**DKK2 (Dickkopf-related protein 2) in Homo sapiens**

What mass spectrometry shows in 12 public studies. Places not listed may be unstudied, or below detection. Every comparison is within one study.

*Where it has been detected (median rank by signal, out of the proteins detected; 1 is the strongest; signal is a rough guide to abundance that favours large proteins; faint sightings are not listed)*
occipital artery — #1500 of 4200 (1 study)
temporal artery — #1800 of 4200 (1 study)
aortic valve — #1900 of 3800 (1 study)
cerebral organoids — #3400 of 7800 (1 study)
Ewing sarcoma cells — #3700 of 7300 (1 study)
midbrain organoids — #3900 of 6300 (1 study)
SH-SY5Y cells — #4500 of 7500 (1 study)

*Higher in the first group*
osteogenic induction for 14 days vs growth medium (day 0), mock control cells — human ASC/TERT1 adipose-derived mesenchymal stem cells carrying an empty vector — quantified only in mock day 14 (n=3)
osteogenic induction for 14 days vs growth medium (day 0), control shRNA cells — human ASC/TERT1 adipose-derived mesenchymal stem cells carrying a control shRNA vector — quantified only in shCtrl day 14 (n=3)
retinoic acid in 10% FBS for 6 days vs undifferentiated — human SH-SY5Y neuroblastoma cells — quantified only in high RA d6 (n=3)
retinoic acid then retinoic acid plus TPA in 10% FBS for 6 days vs undifferentiated — human SH-SY5Y neuroblastoma cells — quantified only in high RA/TPA d6 (n=3)

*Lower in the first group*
A. baumannii outer membrane vesicles (100 μg/ml, 3 h) vs PBS — human A549 lung epithelial cells — 7× (n=5)
PHD2 and GSTP1 double knockout vs control — human HT29 colorectal cancer cells — quantified only in Control (n=3)
large cell carcinoma vs adenocarcinoma — early-stage non-small cell lung cancer tumours — 1.5× (n=22)
large cell neuroendocrine carcinoma vs adenocarcinoma — early-stage non-small cell lung cancer tumours — 1.4× (n=10)

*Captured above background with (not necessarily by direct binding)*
nanoparticle set A enrichment vs no nanoparticles — human cerebrospinal fluid peptides in the flow-through of mixed-mode anion exchange glycopeptide enrichment — quantified only in Nanoparticle A (n=2)